Rattus norvegicus Arhgef17 (Rho guanine nucleotide exchange factor 17)

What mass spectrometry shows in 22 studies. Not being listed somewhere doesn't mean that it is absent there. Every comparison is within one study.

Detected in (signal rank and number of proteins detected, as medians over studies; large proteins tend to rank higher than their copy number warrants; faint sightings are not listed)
- cardiac fibroblasts; rank 360 of 2800 (1 study)
- neurointermediate lobe of pituitary; rank 1700 of 7400 (2 studies, 1500 to 1900)
- cardiomyocytes; rank 1400 of 4200 (2 studies, 610 to 2300)
- hippocampus; rank 2700 of 8500 (2 studies, 2100 to 3200)
- lung; rank 2800 of 7600 (2 studies, 2300 to 3300)
- Sertoli cells; rank 2100 of 4400 (1 study)
- primitive heart tube; rank 2800 of 7100 (1 study)
- atrial cardiomyocytes; rank 2200 of 4400 (1 study)
- glomerulus; rank 2800 of 6200 (1 study)
- bone marrow mesenchymal stromal cells; rank 3300 of 7300 (1 study)
- heart; rank 3200 of 6500 (2 studies, 2800 to 3700)
- kidney; rank 3500 of 7600 (2 studies, 1900 to 5200)
- spinal cord; rank 3500 of 6900 (2 studies, 3000 to 4000)
- right atrium; rank 3200 of 5700 (1 study)
- left atrium; rank 3200 of 5600 (1 study)
- heart primordium; rank 4100 of 7200 (1 study)
- kidney tubules; rank 3800 of 5900 (1 study)
- INS-1E cells; rank 5200 of 10000 (1 study)

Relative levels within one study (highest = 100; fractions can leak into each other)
- left atrium 100, right atrium 85, right ventricle 46, left ventricle 32
- fractions of INS-1E cells: cytoplasm 100, nucleus 96, whole 45, membranes 11

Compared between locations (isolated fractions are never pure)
- cardiac fibroblasts vs cardiomyocytes — Rattus norvegicus — 1.7-fold higher (n=3)
- cytoplasm vs total lysate — Rattus norvegicus INS-1E cells — 1.7-fold higher (n=3)
- membrane fraction vs total lysate — Rattus norvegicus INS-1E cells — 4.6-fold lower (n=3)
- nucleus vs total lysate — Rattus norvegicus INS-1E cells — 2-fold higher (n=3)
- tubules vs glomeruli, after ex vivo perifusion — Rattus norvegicus — 3.1-fold lower (n=3)
- left atrium vs left ventricle — heart tissue of rats — 3.1-fold higher (n=3)

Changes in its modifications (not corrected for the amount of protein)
- S2004 phosphorylation (A0A0G2JXT9): myocardial hypertrophy and fibrosis model vs control — rat cardiac cells in an in vitro model of myocardial hypertrophy and fibrosis — 1.8-fold higher (n=3)
- S231 phosphorylation (A0A0G2JXT9): DNP vs untreated — differentiated rat L6 myotubes — 4.2-fold higher (n=4)
- S231 phosphorylation (A0A0G2JXT9): aripiprazole vs untreated — differentiated rat L6 myotubes — 3.5-fold higher (n=4)
- S234 phosphorylation (A0A0G2JXT9): DNP vs untreated — differentiated rat L6 myotubes — 3.8-fold higher (n=4)
- S234 phosphorylation (A0A0G2JXT9): aripiprazole vs untreated — differentiated rat L6 myotubes — 2.9-fold higher (n=4)
- S237 phosphorylation (A0A0G2JXT9): DNP vs untreated — differentiated rat L6 myotubes — 3.2-fold higher (n=4)
- S237 phosphorylation (A0A0G2JXT9): aripiprazole vs untreated — differentiated rat L6 myotubes — 2.3-fold higher (n=4)
- S377 and/or S381 phosphorylation (A0A0G2JXT9): DNP vs untreated — differentiated rat L6 myotubes — 2.8-fold lower (n=4)
- S377 and/or S381 phosphorylation (A0A0G2JXT9): aripiprazole vs untreated — differentiated rat L6 myotubes — 1.7-fold lower (n=4)
- S377 and/or S381 phosphorylation (A0A0G2JXT9): hyperosmotic stress vs untreated — differentiated rat L6 myotubes — 2.4-fold lower (n=3)
- S690 phosphorylation (A0A0G2JXT9): aripiprazole vs untreated — differentiated rat L6 myotubes — 2.1-fold lower (n=4)
- S740 phosphorylation (A0A0G2JXT9): thapsigargin vs untreated — differentiated rat L6 myotubes — 2.7-fold higher (n=4)
- S907 phosphorylation (A0A0G2JXT9): DNP vs untreated — differentiated rat L6 myotubes — 1.8-fold lower (n=4)
- S995 phosphorylation (A0A0G2JXT9): aripiprazole vs untreated — differentiated rat L6 myotubes — 1.8-fold higher (n=4)
- T696 phosphorylation (A0A0G2JXT9): DNP vs untreated — differentiated rat L6 myotubes — 4.4-fold lower (n=4)
- T696 phosphorylation (A0A0G2JXT9): aripiprazole vs untreated — differentiated rat L6 myotubes — 2.1-fold lower (n=4)